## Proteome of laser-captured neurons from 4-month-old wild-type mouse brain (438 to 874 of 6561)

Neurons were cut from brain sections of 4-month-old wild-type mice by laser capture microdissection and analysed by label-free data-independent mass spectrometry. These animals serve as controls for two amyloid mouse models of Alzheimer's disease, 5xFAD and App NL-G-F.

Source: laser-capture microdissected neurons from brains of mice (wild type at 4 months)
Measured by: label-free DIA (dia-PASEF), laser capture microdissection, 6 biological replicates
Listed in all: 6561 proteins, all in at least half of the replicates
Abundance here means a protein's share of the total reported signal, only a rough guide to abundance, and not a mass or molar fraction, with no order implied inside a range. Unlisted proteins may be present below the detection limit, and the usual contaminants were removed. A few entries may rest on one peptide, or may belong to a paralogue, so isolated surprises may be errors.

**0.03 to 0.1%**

| Gene name | Protein |
| --- | --- |
| Abat | 4-aminobutyrate aminotransferase, mitochondrial |
| Acta1 | Actin, alpha skeletal muscle |
| Aldh1l1 | Cytosolic 10-formyltetrahydrofolate dehydrogenase |
| Aldh5a1 | Succinate-semialdehyde dehydrogenase, mitochondrial |
| Anp32a | Acidic leucine-rich nuclear phosphoprotein 32 family member A |
| Ap1g1 | AP-1 complex subunit gamma-1 |
| Ap1m1 | AP-1 complex subunit mu-1 |
| Apoo | MICOS complex subunit Mic26 |
| Arpc2 | Actin-related protein 2/3 complex subunit 2 |
| Atp5mj | ATP synthase F(0) complex subunit j, mitochondrial |
| Bsn | Protein bassoon |
| Calm1/Calm2/Calm3 | Calmodulin-1 |
| Camk2d | Calcium/calmodulin-dependent protein kinase type II subunit delta |
| Cap2 | Adenylyl cyclase-associated protein 2 |
| Cdk5 | Cyclin-dependent kinase 5 |
| Ckb | Creatine kinase B-type |
| Cox5b | Cytochrome c oxidase subunit 5B, mitochondrial |
| Cpne5 | Copine-5 |
| Ctbp1 | C-terminal-binding protein 1 |
| Diras2 | GTP-binding protein Di-Ras2 |
| Dnm1l | Dynamin-1-like protein |
| Eno2 | Gamma-enolase |
| Erc1 | ELKS/Rab6-interacting/CAST family member 1 |
| Fasn | Fatty acid synthase |
| Gk | Glycerol kinase |
| Gpd1l | Glycerol-3-phosphate dehydrogenase 1-like protein |
| Hnrnpa3 | Heterogeneous nuclear ribonucleoprotein A3 |
| Hnrnpab | Heterogeneous nuclear ribonucleoprotein A/B |
| Hnrnpdl | Heterogeneous nuclear ribonucleoprotein D-like |
| Hspa4 | Heat shock 70 kDa protein 4 |
| Hspa9 | Stress-70 protein, mitochondrial |
| Icam5 | Intercellular adhesion molecule 5 |
| Ilf2 | Interleukin enhancer-binding factor 2 |
| Khdrbs3 | KH domain-containing, RNA-binding, signal transduction-associated protein 3 |
| Map1a | Microtubule-associated protein 1A |
| Mapk10 | Stress-activated protein kinase JNK |
| Mrps5 | Small ribosomal subunit protein uS5m |
| Mtor | Serine/threonine-protein kinase mTOR |
| Myl6 | Myosin light polypeptide 6 |
| Naxe | NAD(P)H-hydrate epimerase |
| Nceh1 | Neutral cholesterol ester hydrolase 1 |
| Ndufa7 | NADH dehydrogenase [ubiquinone] 1 alpha subcomplex subunit 7 |
| Ndufb5 | NADH dehydrogenase [ubiquinone] 1 beta subcomplex subunit 5, mitochondrial |
| Nefm | Neurofilament medium polypeptide |
| Nfasc | Neurofascin |
| Nipsnap1 | Protein NipSnap homolog 1 |
| Nudt3 | Diphosphoinositol polyphosphate phosphohydrolase 1 |
| Nudt9 | ADP-ribose pyrophosphatase, mitochondrial |
| Opcml | Ig-like domain-containing protein |
| P4hb | Protein disulfide-isomerase |
| Pde1a | Dual specificity calcium/calmodulin-dependent 3',5'-cyclic nucleotide phosphodiesterase 1A |
| Pdhx | Pyruvate dehydrogenase protein X component, mitochondrial |
| Pld3 | 5'-3' exonuclease PLD3 |
| Ppid | Peptidyl-prolyl cis-trans isomerase D |
| Rab1a | Ras-related protein Rab-1A |
| Rab3a | Ras-related protein Rab-3A |
| Rab6a | Ras-related protein Rab-6A |
| Rack1 | Small ribosomal subunit protein RACK1 |
| Rbbp6 | E3 ubiquitin-protein ligase RBBP6 |
| Rgs7 | Regulator of G protein signaling 7 |
| Rpl11 | Large ribosomal subunit protein uL5 |
| Rpl18a | Large ribosomal subunit protein eL20 |
| Rpl30 | Large ribosomal subunit protein eL30 |
| Rpl36 | Large ribosomal subunit protein eL36 |
| Rplp2 | Large ribosomal subunit protein P2 |
| Rpn1 | Dolichyl-diphosphooligosaccharide--protein glycosyltransferase subunit 1 |
| Rps14 | Small ribosomal subunit protein uS11 |
| Rps2 | Small ribosomal subunit protein uS5 |
| Rps24 | Small ribosomal subunit protein eS24 |
| Rps25 | Small ribosomal subunit protein eS25 |
| Rps4x | Small ribosomal subunit protein eS4 |
| Scai | Protein SCAI |
| Sdha | Succinate dehydrogenase [ubiquinone] flavoprotein subunit, mitochondrial |
| Sfxn1 | Sideroflexin-1 |
| Sirpa | Tyrosine-protein phosphatase non-receptor type substrate 1 |
| Sirt2 | NAD-dependent protein deacetylase sirtuin-2 |
| Snap47 | Synaptosomal-associated protein 47 |
| Srcin1 | SRC kinase signaling inhibitor 1 |
| Srsf3 | Serine/arginine-rich splicing factor 3 |
| Synpo | Synaptopodin |
| Tardbp | TAR DNA-binding protein 43 |
| Ube2d2 | Ubiquitin-conjugating enzyme E2 D2 |
| Ube2v1 | Ubiquitin-conjugating enzyme E2 variant 1 |
| uc008lwk.2 | Mus musculus leucine rich repeat containing 57 (Lrrc57), transcript variant 5, non-coding RNA. (from RefSeq NR_027510) |
| Uqcrb | Cytochrome b-c1 complex subunit 7 |
| Vamp3 | Vesicle-associated membrane protein 3 |
| Vapa | Vesicle-associated membrane protein-associated protein A |
| Vps26b | Vacuolar protein sorting-associated protein 26B |

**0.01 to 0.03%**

| Symbol | Description |
| --- | --- |
| Aak1 | AP2-associated protein kinase 1 |
| Aars1 | Alanine--tRNA ligase, cytoplasmic |
| Abhd12 | Lysophosphatidylserine lipase ABHD12 |
| Abi2 | Abi2 protein |
| Ablim2 | Actin-binding LIM protein 2 |
| Acsbg1 | Long-chain-fatty-acid--CoA ligase ACSBG1 |
| Actg1 | Actin, cytoplasmic 2 |
| Actn2 | Alpha-actinin-2 |
| Actr2 | Actin-related protein 2 |
| Actr3b | Actin-related protein 3B |
| Adam22 | Disintegrin and metalloproteinase domain-containing protein 22 |
| Afg3l2 | Mitochondrial inner membrane m-AAA protease component AFG3L2 |
| Agk | Acylglycerol kinase, mitochondrial |
| Agpat1 | 1-acyl-sn-glycerol-3-phosphate acyltransferase alpha |
| Ahcyl1 | S-adenosylhomocysteine hydrolase-like protein 1 |
| Ahsa1 | Activator of 90 kDa heat shock protein ATPase homolog 1 |
| Ak3 | GTP:AMP phosphotransferase AK3, mitochondrial |
| Ak5 | Adenylate kinase isoenzyme 5 |
| Aldh6a1 | Methylmalonate-semialdehyde/malonate-semialdehyde dehydrogenase [acylating], mitochondrial |
| Aldoc | Fructose-bisphosphate aldolase C |
| Alg2 | Alpha-1,3/1,6-mannosyltransferase ALG2 |
| Anxa6 | Annexin A6 |
| Anxa7 | Annexin A7 |
| Ap3m2 | AP-3 complex subunit mu-2 |
| Api5 | Apoptosis inhibitor 5 |
| Apoe | Apolipoprotein E |
| Arhgef7 | Rho guanine nucleotide exchange factor 7 |
| Arl6ip5 | PRA1 family protein 3 |
| Arpc5 | Actin-related protein 2/3 complex subunit 5 |
| Asap1 | Arf-GAP with SH3 domain, ANK repeat and PH domain-containing protein 1 |
| Asns | Asparagine synthetase [glutamine-hydrolyzing] |
| Atl1 | Atlastin-1 |
| Atp12a | Potassium-transporting ATPase alpha chain 2 |
| Atp1b2 | Sodium/potassium-transporting ATPase subunit beta-2 |
| Atp2b3 | Calcium-transporting ATPase |
| Atp2b4 | Plasma membrane calcium-transporting ATPase 4 |
| Atp6ap1 | V-type proton ATPase subunit S1 |
| Atp6v1c1 | V-type proton ATPase subunit C 1 |
| Atp6v1f | V-type proton ATPase subunit F |
| Atp9a | Phospholipid-transporting ATPase |
| Baiap2 | BAR/IMD domain-containing adapter protein 2 |
| Bles03 | UPF0696 protein C11orf68 homolog |
| Brk1 | Protein BRICK1 |
| Cadm2 | Cell adhesion molecule 2 |
| Cadm3 | Cell adhesion molecule 3 |
| Cadps2 | Calcium-dependent secretion activator 2 |
| Canx | Calnexin |
| Cars1 | Cysteine--tRNA ligase, cytoplasmic |
| Caskin1 | Caskin-1 |
| Ccar2 | Cell cycle and apoptosis regulator protein 2 |
| Ccsap | Centriole, cilia and spindle-associated protein |
| Cct2 | T-complex protein 1 subunit beta |
| Cct5 | T-complex protein 1 subunit epsilon |
| Cct7 | T-complex protein 1 subunit eta |
| Cdh2 | Cadherin-2 |
| Cdipt | CDP-diacylglycerol--inositol 3-phosphatidyltransferase |
| Cdk17 | Cyclin-dependent kinase 17 |
| Cenpv | Centromere protein V |
| Cept1 | Choline/ethanolaminephosphotransferase 1 |
| Clta | Clathrin light chain A |
| Cltb | Clathrin light chain B |
| Clu | Clusterin |
| Cmas | N-acylneuraminate cytidylyltransferase |
| Col6a3 | Collagen, type VI, alpha 3 |
| Coro2b | Coronin-2B |
| Cox5a | Cytochrome c oxidase subunit 5A, mitochondrial |
| Cox6c | Cytochrome c oxidase subunit 6C |
| Cpne6 | Copine-6 |
| Cryab | Alpha-crystallin B chain |
| Crym | Ketimine reductase mu-crystallin |
| Ctnna2 | Catenin alpha-2 |
| Ctnnb1 | Catenin beta-1 |
| Cyfip2 | Cytoplasmic FMR1-interacting protein 2 |
| Cyth2 | Cytohesin-2 |
| Dab2ip | Disabled homolog 2-interacting protein |
| Dagla | Diacylglycerol lipase-alpha |
| Dclk2 | Serine/threonine-protein kinase DCLK2 |
| Dctn1 | Dynactin subunit 1 |
| Ddah1 | N(G),N(G)-dimethylarginine dimethylaminohydrolase 1 |
| Ddx17 | Probable ATP-dependent RNA helicase DDX17 |
| Ddx6 | Probable ATP-dependent RNA helicase DDX6 |
| Dhx15 | ATP-dependent RNA helicase DHX15 |
| Dhx9 | RNA helicase |
| Dip2a | Disco interacting protein 2 homolog A |
| Dlg2 | Disks large homolog 2 |
| Dlst | Dihydrolipoyllysine-residue succinyltransferase component of 2-oxoglutarate dehydrogenase complex, mitochondrial |
| Dmtn | Dematin |
| Dmxl2 | DmX-like protein 2 |
| Dnaja2 | DnaJ homolog subfamily A member 2 |
| Dnm3 | Dynamin-3 |
| Dnpep | Aspartyl aminopeptidase |
| Dpp10 | Inactive dipeptidyl peptidase 10 |
| Dpysl5 | Dihydropyrimidinase-related protein 5 |
| Dusp3 | Dual specificity protein phosphatase 3 |
| Dynll2 | Dynein light chain 2, cytoplasmic |
| Eef1d | Elongation factor 1-delta |
| Ehd3 | EH domain-containing protein 3 |
| Eif3a | Eukaryotic translation initiation factor 3 subunit A |
| Eif3c | Eukaryotic translation initiation factor 3 subunit C |
| Eipr1 | EARP and GARP complex-interacting protein 1 |
| Elavl3 | ELAV-like protein 3 |
| Elavl4 | ELAV-like protein 4 |
| Endod1 | Endonuclease domain-containing 1 protein |
| Eno1 | Alpha-enolase |
| Epb41l3 | Band 4.1-like protein 3 |
| Erlin2 | Erlin-2 |
| Erp29 | Endoplasmic reticulum resident protein 29 |
| Etf1 | Eukaryotic peptide chain release factor subunit 1 |
| Etfa | Electron transfer flavoprotein subunit alpha, mitochondrial |
| Fam98b | Protein FAM98B |
| Fbxo41 | F-box only protein 41 |
| Flot1 | Flotillin-1 |
| Fus | RNA-binding protein FUS |
| Gabbr1 | Gamma-aminobutyric acid type B receptor subunit 1 |
| Gabrb2 | Gamma-aminobutyric acid receptor subunit beta-2 |
| Gabrg2 | Gamma-aminobutyric acid receptor subunit gamma-2 |
| Gdap1 | Ganglioside-induced differentiation-associated protein 1 |
| Gdap1l1 | Ganglioside-induced differentiation-associated protein 1-like 1 |
| Glod4 | Glyoxalase domain-containing protein 4 |
| Gna13 | Guanine nucleotide-binding protein subunit alpha-13 |
| Gnas | Guanine nucleotide-binding protein G(s) subunit alpha isoforms short |
| Gng2 | Guanine nucleotide-binding protein G(I)/G(S)/G(O) subunit gamma-2 |
| Gpd1 | Glycerol-3-phosphate dehydrogenase [NAD(+)], cytoplasmic |
| Gphn | Gephyrin |
| Grm2 | Metabotropic glutamate receptor 2 |
| Gsto1 | Glutathione S-transferase omega-1 |
| Gucy1b1 | Guanylate cyclase soluble subunit beta-1 |
| H1-5 | Histone H1.5 |
| H2az1/H2az2 | Histone H2A.Z |
| H2bc26/H2bu2 | Histone H2B type 3-B |
| Hadha | Trifunctional enzyme subunit alpha, mitochondrial |
| Hadhb | Trifunctional enzyme subunit beta, mitochondrial |
| Hdac1 | Histone deacetylase 1 |
| Hdac2 | Histone deacetylase 2 |
| Hdhd2 | Haloacid dehalogenase-like hydrolase domain-containing protein 2 |
| Hibch | 3-hydroxyisobutyryl-CoA hydrolase, mitochondrial |
| Hint1 | Adenosine 5'-monophosphoramidase HINT1 |
| Hip1r | Huntingtin-interacting protein 1-related protein |
| Hnrnpa1 | Heterogeneous nuclear ribonucleoprotein A1 |
| Hnrnpr | RRM domain-containing protein |
| Hsd17b10 | 3-hydroxyacyl-CoA dehydrogenase type-2 |
| Hspa2 | Heat shock-related 70 kDa protein 2 |
| Hspa5 | Endoplasmic reticulum chaperone BiP |
| Iars1 | Isoleucine--tRNA ligase, cytoplasmic |
| Ilf3 | Interleukin enhancer-binding factor 3 |
| Iqsec1 | IQ motif and Sec7 domain 1 |
| Itpka | Inositol-trisphosphate 3-kinase A |
| Itpr1 | Inositol 1,4,5-trisphosphate-gated calcium channel ITPR1 |
| Kars1 | Lysine--tRNA ligase |
| Kctd16 | BTB/POZ domain-containing protein KCTD16 |
| Khsrp | Far upstream element-binding protein 2 |
| Kiaa0513 | Uncharacterized protein KIAA0513 |
| Kif5b | Kinesin-1 heavy chain |
| Lamc1 | Laminin subunit gamma-1 |
| Lancl2 | LanC-like protein 2 |
| Lcmt1 | Leucine carboxyl methyltransferase 1 |
| Letm1 | Mitochondrial proton/calcium exchanger protein |
| Lmna | Prelamin-A/C |
| Lmnb1 | Lamin-B1 |
| Lonp1 | Lon protease homolog, mitochondrial |
| Lrp1 | Prolow-density lipoprotein receptor-related protein 1 |
| Lrrc59 | Leucine-rich repeat-containing protein 59 |
| Lsamp | Limbic system-associated membrane protein |
| Lxn | Latexin |
| Macroh2a1 | Core histone macro-H2A.1 |
| Macroh2a2 | Core histone macro-H2A.2 |
| Madd | MAP kinase-activating death domain protein |
| Mag | Myelin-associated glycoprotein |
| Maoa | Amine oxidase [flavin-containing] A |
| Mapre3 | Microtubule-associated protein RP/EB family member 3 |
| Mapt | Microtubule-associated protein |
| Matr3 | Matrin-3 |
| Mb21d2 | Mab-21 domain containing 2 |
| Me3 | NADP-dependent malic enzyme, mitochondrial |
| Mgst3 | Glutathione S-transferase 3, mitochondrial |
| Mlec | Malectin |
| Mob4 | MOB-like protein phocein |
| mt-Nd3 | NADH-ubiquinone oxidoreductase chain 3 |
| Mthfd1 | C-1-tetrahydrofolate synthase, cytoplasmic |
| Myh10 | Myosin-10 |
| Myh11 | Myosin-11 |
| Myl12b | Myosin regulatory light chain 12B |
| Mylk | Myosin light chain kinase, smooth muscle |
| Myo18a | Unconventional myosin-XVIIIa |
| Nars1 | Asparagine--tRNA ligase, cytoplasmic |
| Nbea | Neurobeachin |
| Ncam2 | Neural cell adhesion molecule 2 |
| Ncan | Neurocan core protein |
| Nckap1 | Nck-associated protein 1 |
| Ncl | Nucleolin |
| Ndufa3 | NADH dehydrogenase [ubiquinone] 1 alpha subcomplex subunit 3 |
| Ndufa6 | NADH dehydrogenase [ubiquinone] 1 alpha subcomplex subunit 6 |
| Ndufa8 | NADH dehydrogenase [ubiquinone] 1 alpha subcomplex subunit 8 |
| Ndufb3 | NADH dehydrogenase [ubiquinone] 1 beta subcomplex subunit 3 |
| Ndufb4 | NADH dehydrogenase [ubiquinone] 1 beta subcomplex subunit 4 |
| Ndufb7 | NADH dehydrogenase [ubiquinone] 1 beta subcomplex subunit 7 |
| Ndufc2 | NADH dehydrogenase [ubiquinone] 1 subunit C2 |
| Ndufs7 | NADH dehydrogenase [ubiquinone] iron-sulfur protein 7, mitochondrial |
| Ngef | Ephexin-1 |
| Nlgn4l | Neuroligin 4-like |
| Nmt1 | Glycylpeptide N-tetradecanoyltransferase 1 |
| Nono | Non-POU domain-containing octamer-binding protein |
| Nova1 | RNA-binding protein Nova-1 |
| Nrcam | Neuronal cell adhesion molecule |
| Ola1 | Obg-like ATPase 1 |
| Opa1 | Dynamin-like GTPase OPA1, mitochondrial |
| Oxr1 | Oxidation resistance protein 1 |
| Palm | Paralemmin-1 |
| Pals2 | Protein PALS2 |
| Park7 | Parkinson disease protein 7 homolog |
| Pccb | Propionyl-CoA carboxylase beta chain, mitochondrial |
| Pcmt1 | Protein-L-isoaspartate(D-aspartate) O-methyltransferase |
| Pdia6 | Protein disulfide-isomerase A6 |
| Pdk3 | [Pyruvate dehydrogenase (acetyl-transferring)] kinase isozyme 3, mitochondrial |
| Pebp1 | Phosphatidylethanolamine-binding protein 1 |
| Pex5l | Peroxisomal biogenesis factor 5-like protein transcript variant 1 |
| Pgm2l1 | Glucose 1,6-bisphosphate synthase |
| Pgrmc1 | Membrane-associated progesterone receptor component 1 |
| Phgdh | D-3-phosphoglycerate dehydrogenase |
| Phyhip | Phytanoyl-CoA hydroxylase-interacting protein |
| Phyhipl | Phytanoyl-CoA hydroxylase-interacting protein-like |
| Pi4ka | Phosphatidylinositol 4-kinase alpha |
| Pkp4 | Plakophilin-4 |
| Pls3 | Plastin-3 |
| Por | NADPH--cytochrome P450 reductase |
| Ppp1cb | Serine/threonine-protein phosphatase PP1-beta catalytic subunit |
| Ppp1cc | Serine/threonine-protein phosphatase PP1-gamma catalytic subunit |
| Ppp2r2a | Serine/threonine-protein phosphatase 2A 55 kDa regulatory subunit B alpha isoform |
| Ppp2r5e | Serine/threonine-protein phosphatase 2A 56 kDa regulatory subunit epsilon isoform |
| Ppp5c | Serine/threonine-protein phosphatase 5 |
| Prdx4 | Peroxiredoxin-4 |
| Prdx6 | Peroxiredoxin-6 |
| Prkar1a | cAMP-dependent protein kinase type I-alpha regulatory subunit |
| Prkar1b | cAMP-dependent protein kinase type I-beta regulatory subunit |
| Prkar2a | cAMP-dependent protein kinase type II-alpha regulatory subunit |
| Prkar2b | cAMP-dependent protein kinase type II-beta regulatory subunit |
| Prkcg | Protein kinase C gamma type |
| Prrt1 | Proline-rich transmembrane protein 1 |
| Prxl2b | Prostamide/prostaglandin F synthase |
| Psma6 | Proteasome subunit alpha type-6 |
| Psmc1 | 26S proteasome regulatory subunit 4 |
| Psmc6 | 26S proteasome regulatory subunit 10B |
| Psmd11 | 26S proteasome non-ATPase regulatory subunit 11 |
| Psmd3 | 26S proteasome non-ATPase regulatory subunit 3 |
| Psmd6 | 26S proteasome non-ATPase regulatory subunit 6 |
| Psmd8 | 26S proteasome non-ATPase regulatory subunit 8 |
| Pspc1 | Paraspeckle component 1 |
| Qdpr | Dihydropteridine reductase |
| Rab18 | Ras-related protein Rab-18 |
| Rab1b | Ras-related protein Rab-1B |
| Rab2a | Ras-related protein Rab-2A |
| Rab3c | Ras-related protein Rab-3C |
| Rab3gap2 | RAB3 GTPase activating protein subunit 2 |
| Rab7a | Ras-related protein Rab-7a |
| Rabggta | Geranylgeranyl transferase type-2 subunit alpha |
| Raly | RNA-binding protein Raly |
| Rap1gap2 | RAP1 GTPase activating protein 2 |
| Rars1 | Arginine--tRNA ligase, cytoplasmic |
| Rasal1 | RasGAP-activating-like protein 1 |
| Rbfox3 | RNA binding protein fox-1 homolog 3 |
| Rbmxl1 | RNA binding motif protein, X-linked-like-1 |
| Rdx | Radixin |
| Rhot1 | Mitochondrial Rho GTPase 1 |
| Rock2 | Rho-associated protein kinase 2 |
| Rpl10a | Ribosomal protein |
| Rpl13a | Large ribosomal subunit protein uL13 |
| Rpl21 | Large ribosomal subunit protein eL21 |
| Rpl28 | Large ribosomal subunit protein eL28 |
| Rpl31 | Large ribosomal subunit protein eL31 |
| Rpl35 | Large ribosomal subunit protein uL29 |
| Rpl9 | Large ribosomal subunit protein uL6 |
| Rps10 | Small ribosomal subunit protein eS10 |
| Rps12 | Small ribosomal subunit protein eS12 |
| Rps23 | Small ribosomal subunit protein uS12 |
| Rps28 | Small ribosomal subunit protein eS28 |
| Rpsa | Small ribosomal subunit protein uS2 |
| Rtn3 | Reticulon-3 |
| Rufy3 | Protein RUFY3 |
| Sccpdh | Saccharopine dehydrogenase-like oxidoreductase |
| Scn1b | Sodium channel regulatory subunit beta-1 |
| Scrn1 | Secernin-1 |
| Sec22b | Vesicle-trafficking protein SEC22b |
| Sec23a | Protein transport protein Sec23A |
| Sec24c | SEC24 homolog C, COPII coat complex component |
| Sec31a | Protein transport protein Sec31A |
| Septin8 | Septin-8 |
| Septin9 | Septin-9 |
| Shank3 | SH3 and multiple ankyrin repeat domains protein 3 |
| Shc4 |  |
| Skp1 | S-phase kinase-associated protein 1 |
| Slc12a6 | Solute carrier family 12 member 6 |
| Slc32a1 | Vesicular inhibitory amino acid transporter |
| Slc4a10 | Sodium-driven chloride bicarbonate exchanger |
| Slc6a11 | Sodium- and chloride-dependent GABA transporter 3 |
| Slc8a2 | Sodium/calcium exchanger 2 |
| Smap1 | Stromal membrane-associated protein 1 |
| Snca | Alpha-synuclein |
| Snrnp70 | U1 small nuclear ribonucleoprotein 70 kDa |
| Snrpd3 | Small nuclear ribonucleoprotein Sm D3 |
| Snrpg | Small nuclear ribonucleoprotein G |
| Snx2 | Sorting nexin-2 |
| Snx3 | Sorting nexin-3 |
| Srm | Spermidine synthase |
| Srsf7 | Serine/arginine-rich splicing factor 7 |
| St13 | Hsc70-interacting protein |
| Stat2 | Signal transducer and activator of transcription 2 |
| Strn4 | Striatin-4 |
| Stx1a |  |
| Stx1a | Syntaxin-1A |
| Stxbp5l | Syntaxin-binding protein 5-like |
| Syncrip | Heterogeneous nuclear ribonucleoprotein Q |
| Syngap1 | Ras/Rap GTPase-activating protein SynGAP |
| Syt12 | Synaptotagmin-12 |
| Taldo1 | Transaldolase |
| Tecr | Very-long-chain enoyl-CoA reductase |
| Timm50 | Mitochondrial import inner membrane translocase subunit TIM50 |
| Tkt | Transketolase |
| Tmed10 | Transmembrane emp24 domain-containing protein 10 |
| Tmed9 | Transmembrane emp24 domain-containing protein 9 |
| Tmem33 | Transmembrane protein 33 |
| Tmem35a | Novel acetylcholine receptor chaperone |
| Tmpo | Lamina-associated polypeptide 2, isoforms beta/delta/epsilon/gamma |
| Tmx2 | Thioredoxin-related transmembrane protein 2 |
| Tmx4 | Thioredoxin-related transmembrane protein 4 |
| Tpm1 | Tropomyosin alpha-1 chain |
| Tpp2 | Tripeptidyl-peptidase 2 |
| Tpt1 | Translationally-controlled tumor protein |
| Trim28 | Transcription intermediary factor 1-beta |
| Trp53inp2 | Uncharacterized protein |
| Trpv2 | Transient receptor potential cation channel subfamily V member 2 |
| Ttc7b | Tetratricopeptide repeat protein 7B |
| Tyw5 | tRNA wybutosine-synthesizing protein 5 |
| Ube2k | Ubiquitin-conjugating enzyme E2 K |
| Ube2l3 | Ubiquitin-conjugating enzyme E2 L3 |
| Ube2m | NEDD8-conjugating enzyme Ubc12 |
| Ubfd1 | Ubiquitin domain-containing protein UBFD1 |
| Ubtf | Nucleolar transcription factor 1 |
| uc009pjl.1 | Ncam1 (from geneSymbol) |
| uc029tkt.1 |  |
| Uchl1 | Ubiquitin carboxyl-terminal hydrolase isozyme L1 |
| Ugp2 | UTP--glucose-1-phosphate uridylyltransferase |
| Uso1 | General vesicular transport factor p115 |
| Usp14 | Ubiquitin carboxyl-terminal hydrolase 14 |
| Vat1 | Synaptic vesicle membrane protein VAT-1 homolog |
| Vps26a | Vacuolar protein sorting-associated protein 26A |
| Vsnl1 | Visinin-like protein 1 |
| Wdr1 | WD repeat-containing protein 1 |
| Wdr37 | WD repeat-containing protein 37 |
| Zfp976 | Uncharacterized protein |